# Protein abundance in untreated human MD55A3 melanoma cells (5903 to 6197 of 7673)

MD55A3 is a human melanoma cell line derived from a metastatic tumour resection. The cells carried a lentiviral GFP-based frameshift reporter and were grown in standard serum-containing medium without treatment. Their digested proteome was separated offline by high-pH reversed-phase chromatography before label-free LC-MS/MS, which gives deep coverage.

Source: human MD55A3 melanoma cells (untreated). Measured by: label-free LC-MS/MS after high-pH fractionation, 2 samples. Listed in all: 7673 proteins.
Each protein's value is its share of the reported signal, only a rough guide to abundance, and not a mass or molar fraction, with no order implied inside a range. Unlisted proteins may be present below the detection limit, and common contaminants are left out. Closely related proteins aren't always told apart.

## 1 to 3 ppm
- ABCB10 ATP-binding cassette sub-family B member 10, mitochondrial
- ABCC1 Multidrug resistance-associated protein 1
- ABCC4 ATP-binding cassette sub-family C member 4
- ABITRAM Protein Abitram
- ACP6 Lysophosphatidic acid phosphatase type 6
- ACSF3 Malonate--CoA ligase ACSF3, mitochondrial
- AEBP2 Zinc finger protein AEBP2
- AFF1 AF4/FMR2 family member 1
- AGGF1 Angiogenic factor with G patch and FHA domains 1
- AGMAT Guanidino acid hydrolase, mitochondrial
- AGTPBP1 Cytosolic carboxypeptidase 1
- AIRIM AFG2-interacting ribosome maturation factor
- AKT2 RAC-beta serine/threonine-protein kinase
- ANKRD12 Ankyrin repeat domain-containing protein 12
- ANKRD36C Ankyrin repeat domain-containing protein 36C
- APEX2 DNA-(apurinic or apyrimidinic site) endonuclease 2
- ARAF Serine/threonine-protein kinase A-Raf
- ARB2A Cotranscriptional regulator ARB2A
- ARMCX2 Armadillo repeat-containing X-linked protein 2
- ASAH1 Acid ceramidase
- ATAT1 Alpha-tubulin N-acetyltransferase 1
- ATF6B Cyclic AMP-dependent transcription factor ATF-6 beta
- ATR Serine/threonine-protein kinase ATR
- BAD Bcl2-associated agonist of cell death
- BCHE Cholinesterase
- BMERB1 bMERB domain-containing protein 1
- BRF2 Transcription factor IIIB 50 kDa subunit
- BRSK2 Serine/threonine-protein kinase BRSK2
- BTN2A1 Butyrophilin subfamily 2 member A1
- BTN3A3 Butyrophilin subfamily 3 member A3
- C14orf119 Uncharacterized protein C14orf119
- C15orf39 Uncharacterized protein C15orf39
- C1orf159 Uncharacterized protein C1orf159
- C2orf76 UPF0538 protein C2orf76
- C9orf85 Uncharacterized protein C9orf85
- CAAP1 Caspase activity and apoptosis inhibitor 1
- CALCOCO1 Calcium-binding and coiled-coil domain-containing protein 1
- CALCOCO2 Calcium-binding and coiled-coil domain-containing protein 2
- CARMIL2 Capping protein, Arp2/3 and myosin-I linker protein 2
- CBL E3 ubiquitin-protein ligase CBL
- CBLB E3 ubiquitin-protein ligase CBL-B
- CBX2 Chromobox protein homolog 2
- CCDC134 Coiled-coil domain-containing protein 134
- CDC45 Cell division control protein 45 homolog
- CEP152 Centrosomal protein of 152 kDa
- CFAP418 Cilia- and flagella-associated protein 418
- CGREF1 Cell growth regulator with EF hand domain protein 1
- CHML Rab proteins geranylgeranyltransferase component A 2
- CHST11 Carbohydrate sulfotransferase 11
- CKMT1A Creatine kinase U-type, mitochondrial
- CLEC2B C-type lectin domain family 2 member B
- CLK1 Dual specificity protein kinase CLK1
- CLMP CXADR-like membrane protein
- COL1A2 Collagen alpha-2(I) chain
- COX7A2 Cytochrome c oxidase subunit 7A2, mitochondrial
- CPNE2 Copine-2
- CPNE8 Copine-8
- CRY1 Cryptochrome-1
- CSNK1G2/CSNK1G3 Casein kinase I isoform gamma-2
- DGKA Diacylglycerol kinase alpha
- DGKH Diacylglycerol kinase eta
- DHCR7 7-dehydrocholesterol reductase
- DHRS7 Dehydrogenase/reductase SDR family member 7
- DISC1 Disrupted in schizophrenia 1 protein
- DNAH5 Dynein axonemal heavy chain 5
- DNAJB9 DnaJ homolog subfamily B member 9
- DNAJC12 DnaJ homolog subfamily C member 12
- DNAJC15 DnaJ homolog subfamily C member 15
- DOCK6 Dedicator of cytokinesis protein 6
- DOCK9 Dedicator of cytokinesis protein 9
- DPY19L1 Protein C-mannosyl-transferase DPY19L1
- DTX3 Probable E3 ubiquitin-protein ligase DTX3
- DUSP9 Dual specificity protein phosphatase 9
- EAPP E2F-associated phosphoprotein
- ECD Protein ecdysoneless homolog
- EIF2AK3 Eukaryotic translation initiation factor 2-alpha kinase 3
- EIF4E2 Eukaryotic translation initiation factor 4E type 2
- ELP4 Elongator complex protein 4
- EN2 Homeobox protein engrailed-2
- ERGIC3 Endoplasmic reticulum-Golgi intermediate compartment protein 3
- ERMP1 Endoplasmic reticulum metallopeptidase 1
- ESCO2 N-acetyltransferase ESCO2
- ETV5 ETS translocation variant 5
- EXT2 Exostosin-2
- FAM216A Protein FAM216A
- FARS2 Phenylalanine--tRNA ligase, mitochondrial
- FASTKD5 FAST kinase domain-containing protein 5, mitochondrial
- FBRS Probable fibrosin-1
- FBXO45 F-box/SPRY domain-containing protein 1
- FBXW9 F-box/WD repeat-containing protein 9
- FLRT2 Leucine-rich repeat transmembrane protein FLRT2
- FNTB Protein farnesyltransferase subunit beta
- FOSL2 Fos-related antigen 2
- FOXJ2 Forkhead box protein J2
- FREM2 FRAS1-related extracellular matrix protein 2
- FUT11 GDP-fucose protein O-fucosyltransferase 4
- FZD6 Frizzled-6
- FZR1 Fizzy-related protein homolog
- GALT Galactose-1-phosphate uridylyltransferase
- GAS2L1 GAS2-like protein 1
- GBP4 Guanylate-binding protein 4
- GHDC GH3 domain-containing protein
- GJC1 Gap junction gamma-1 protein
- GORASP1 Golgi reassembly-stacking protein 1
- GPATCH3 G patch domain-containing protein 3
- GRAMD4 GRAM domain-containing protein 4
- HAPSTR1 HUWE1-associated protein modifying stress responses 1
- HAUS4 HAUS augmin-like complex subunit 4
- HAUS8 HAUS augmin-like complex subunit 8
- HELB DNA helicase B
- HINT3 Adenosine 5'-monophosphoramidase HINT3
- HM13 Signal peptide peptidase
- HROB Homologous recombination OB-fold protein
- HSCB Iron-sulfur cluster co-chaperone protein HscB
- IER2 Immediate early response gene 2 protein
- IER5 Immediate early response gene 5 protein
- IFT122 Intraflagellar transport protein 122 homolog
- IFT88 Intraflagellar transport protein 88 homolog
- INO80C INO80 complex subunit C
- INO80E INO80 complex subunit E
- ITPKB Inositol-trisphosphate 3-kinase B
- ITPR2 Inositol 1,4,5-trisphosphate-gated calcium channel ITPR2
- KAT6A Histone acetyltransferase KAT6A
- KCNN4 Intermediate conductance calcium-activated potassium channel protein 4
- KCTD20 BTB/POZ domain-containing protein KCTD20
- KDM4B Lysine-specific demethylase 4B
- KIAA0586 Protein TALPID3
- KIAA1191 Putative monooxygenase p33MONOX
- KRCC1 Lysine-rich coiled-coil protein 1
- KRT8 Keratin, type II cytoskeletal 8
- KSR1 Kinase suppressor of Ras 1
- LACTB Serine beta-lactamase-like protein LACTB, mitochondrial
- LAMB3 Laminin subunit beta-3
- LAMP2 Lysosome-associated membrane glycoprotein 2
- LANCL2 LanC-like protein 2
- LCORL Ligand-dependent nuclear receptor corepressor-like protein
- LIG4 DNA ligase 4
- LMBRD2 G-protein coupled receptor-associated protein LMBRD2
- LPCAT4 Lysophospholipid acyltransferase LPCAT4
- LPIN1 Phosphatidate phosphatase LPIN1
- LRP11 Low-density lipoprotein receptor-related protein 11
- LRRC45 Leucine-rich repeat-containing protein 45
- LSAMP Limbic system-associated membrane protein
- MAFG Transcription factor MafG
- MAGEA3 Melanoma-associated antigen 3
- MAST2 Microtubule-associated serine/threonine-protein kinase 2
- MAU2 MAU2 chromatid cohesion factor homolog
- MCUR1 Mitochondrial calcium uniporter regulator 1
- MED11 Mediator of RNA polymerase II transcription subunit 11
- MED13L Mediator of RNA polymerase II transcription subunit 13-like
- MED14 Mediator of RNA polymerase II transcription subunit 14
- MED24 Mediator of RNA polymerase II transcription subunit 24
- MED25 Mediator of RNA polymerase II transcription subunit 25
- MEIS1/MEIS2 Homeobox protein Meis1
- MEN1 Menin
- MICU1 Calcium uptake protein 1, mitochondrial
- MID1IP1 Mid1-interacting protein 1
- MIS18A Protein Mis18-alpha
- MITF Microphthalmia-associated transcription factor
- MKKS Alternative protein MKKS
- MLLT6 Protein AF-17
- MLYCD Malonyl-CoA decarboxylase, mitochondrial
- MOB2 MOB kinase activator 2
- MRPS10 Small ribosomal subunit protein uS10m
- MSANTD4 Myb/SANT-like DNA-binding domain-containing protein 4
- MSL2 E3 ubiquitin-protein ligase MSL2
- MTMR1 Phosphatidylinositol-3-phosphate phosphatase MTMR1
- MTMR3 Phosphatidylinositol-3,5-bisphosphate 3-phosphatase MTMR3
- MUS81 Structure-specific endonuclease subunit MUS81
- MXRA7 Matrix-remodeling-associated protein 7
- MYD88 Myeloid differentiation primary response protein MyD88
- NCAPH2 Condensin-2 complex subunit H2
- NEK6 Serine/threonine-protein kinase Nek6
- NFE2L3 Nuclear factor erythroid 2-related factor 3
- NFKBIL1 NF-kappa-B inhibitor-like protein 1
- NGRN Neugrin
- NISCH Nischarin
- NRBP1 Nuclear receptor-binding protein
- NSUN6 tRNA (cytosine(72)-C(5))-methyltransferase NSUN6
- NT5C3B 7-methylguanosine phosphate-specific 5'-nucleotidase
- NUDT1 Oxidized purine nucleoside triphosphate hydrolase
- NXT2 NTF2-related export protein 2
- OSCP1 Protein OSCP1
- P3H4 Endoplasmic reticulum protein SC65
- PANK2 Pantothenate kinase 2, mitochondrial
- PARP12 Protein mono-ADP-ribosyltransferase PARP12
- PCGF2 Polycomb group RING finger protein 2
- PCNX3 Pecanex-like protein 3
- PEAK1 Inactive tyrosine-protein kinase PEAK1
- PHF13 PHD finger protein 13
- PHF19 PHD finger protein 19
- PHF2 Lysine-specific demethylase PHF2
- PI4KA Phosphatidylinositol 4-kinase alpha
- PITPNM2 Membrane-associated phosphatidylinositol transfer protein 2
- PKLR Pyruvate kinase PKLR
- PKN3 Serine/threonine-protein kinase N3
- PLEKHF1 Pleckstrin homology domain-containing family F member 1
- PLPP6 Polyisoprenoid diphosphate/phosphate phosphohydrolase PLPP6
- POLA2 DNA polymerase alpha subunit B
- POLH DNA polymerase eta
- POLR2G DNA-directed RNA polymerase II subunit RPB7
- PPFIA3 Liprin-alpha-3
- PPP2R5A Serine/threonine-protein phosphatase 2A 56 kDa regulatory subunit alpha isoform
- PPRC1 Peroxisome proliferator-activated receptor gamma coactivator-related protein 1
- PRAF2 PRA1 family protein 2
- PSMD8 26S proteasome non-ATPase regulatory subunit 8
- QPCTL Glutaminyl-peptide cyclotransferase-like protein
- RAB3IL1 Guanine nucleotide exchange factor for Rab-3A
- RANBP6 Ran-binding protein 6
- RBFA Putative ribosome-binding factor A, mitochondrial
- RBM38/RBM24 RNA-binding protein 38
- RCAN3 Calcipressin-3
- RIPK2 Receptor-interacting serine/threonine-protein kinase 2
- RMC1 Regulator of MON1-CCZ1 complex
- RNF123 E3 ubiquitin-protein ligase RNF123
- RTEL1 Regulator of telomere elongation helicase 1
- RYBP RING1 and YY1-binding protein
- SAC3D1 SAC3 domain-containing protein 1
- SCARB1 Scavenger receptor class B member 1
- SCML2 Sex comb on midleg-like protein 2
- SEL1L Protein sel-1 homolog 1
- SELENOF Selenoprotein F
- SELENOM Selenoprotein M
- SEPSECS O-phosphoseryl-tRNA(Sec) selenium transferase
- SEPTIN5 Septin-5
- SGCB Beta-sarcoglycan
- SIL1 Nucleotide exchange factor SIL1
- SLC19A1 Reduced folate transporter
- SLC35E1 Solute carrier family 35 member E1
- SLC39A6 Zinc transporter ZIP6
- SLC44A2 Choline transporter-like protein 2
- SLX4 Structure-specific endonuclease subunit SLX4
- SMYD2 N-lysine methyltransferase SMYD2
- SNAP47 Synaptosomal-associated protein 47
- SNX13 Sorting nexin-13
- SNX24 Sorting nexin-24
- SNX29 Sorting nexin-29
- SOCS6 Suppressor of cytokine signaling 6
- SPIN4 Spindlin-4
- SRC Proto-oncogene tyrosine-protein kinase Src
- SSH3 Protein phosphatase Slingshot homolog 3
- STAT5B Signal transducer and activator of transcription 5B
- STK32B Serine/threonine-protein kinase 32B
- SURF1 Surfeit locus protein 1
- SV2A Synaptic vesicle glycoprotein 2A
- SYNJ1 Synaptojanin-1
- SZT2 KICSTOR complex protein SZT2
- TAF1C TATA box-binding protein-associated factor RNA polymerase I subunit C
- TAF3 Transcription initiation factor TFIID subunit 3
- TEF Thyrotroph embryonic factor
- TGFBRAP1 Transforming growth factor-beta receptor-associated protein 1
- THAP12 52 kDa repressor of the inhibitor of the protein kinase
- TIMP1 Metalloproteinase inhibitor 1
- TMCO6 Transmembrane and coiled-coil domain-containing protein 6
- TMEM131 Transmembrane protein 131
- TMEM63A Mechanosensitive cation channel TMEM63A
- TMSB15B/TMSB15A Thymosin beta-15B
- TNFRSF1A Tumor necrosis factor receptor superfamily member 1A
- TPPP3 Tubulin polymerization-promoting protein family member 3
- TRAM1 Translocating chain-associated membrane protein 1
- TRIM5 Tripartite motif-containing protein 5
- TRNAU1AP tRNA selenocysteine 1-associated protein 1
- TSPYL2 Testis-specific Y-encoded-like protein 2
- TSR3 18S rRNA aminocarboxypropyltransferase
- TTC14 Tetratricopeptide repeat protein 14
- TTC3 E3 ubiquitin-protein ligase TTC3
- UBAC2 Ubiquitin-associated domain-containing protein 2
- UBAP1 Ubiquitin-associated protein 1
- UBN2 Ubinuclein-2
- UBR1 E3 ubiquitin-protein ligase UBR1
- USP42 Ubiquitin carboxyl-terminal hydrolase 42
- VPS26C Vacuolar protein sorting-associated protein 26C
- WASHC5 WASH complex subunit 5
- WDFY3 WD repeat and FYVE domain-containing protein 3
- WDR7 WD repeat-containing protein 7
- WDSUB1 WD repeat, SAM and U-box domain-containing protein 1
- WEE1 Wee1-like protein kinase
- WWC3 Protein WWC3
- XPA DNA repair protein complementing XP-A cells
- XPOT Exportin-T
- XRCC3 DNA repair protein XRCC3
- YAE1 Protein YAE1 homolog
- ZBTB17 Zinc finger and BTB domain-containing protein 17
- ZBTB38 Zinc finger and BTB domain-containing protein 38
- ZCCHC24 Zinc finger CCHC domain-containing protein 24
- ZEB1 Zinc finger E-box-binding homeobox 1
- ZNF12 Zinc finger protein 12
- ZNF444 Zinc finger protein 444
- ZNF646 Zinc finger protein 646
- ZNF652 Zinc finger protein 652
- ZNF672 Zinc finger protein 672
- ZNF689 Zinc finger protein 689
- ZNF845 Zinc finger protein 845
- ZNF865 Zinc finger protein 865
- ZZEF1 Zinc finger ZZ-type and EF-hand domain-containing protein 1